# XP_020936016.1 – ubiquitin-like modifier-activating enzyme 1 in Sus scrofa

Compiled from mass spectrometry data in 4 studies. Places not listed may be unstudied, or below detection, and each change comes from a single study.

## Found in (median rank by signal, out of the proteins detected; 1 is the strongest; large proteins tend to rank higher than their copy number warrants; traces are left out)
- muscle satellite cells | rank 350 of 2700 (1 study)
- skeletal muscle | rank 300 of 1800 (2 studies, 290 to 310)
- skeletal muscle (thigh) | rank 310 of 1700 (1 study)
- skeletal muscle (upper arm) | rank 300 of 1600 (1 study)
- mandibular alveolar bone | rank 180 of 400 (1 study)
- triceps brachii muscle | rank 280 of 950 (1 study)
- maxillary alveolar bone | rank 210 of 430 (1 study)
- biceps femoris muscle | rank 320 of 910 (1 study)
- heart | rank 410 of 1300 (2 studies, 360 to 460)

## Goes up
- DMD exon 52 deletion vs wild type, 4 months old [skeletal muscle of domestic pigs]: 1.7x (n=4)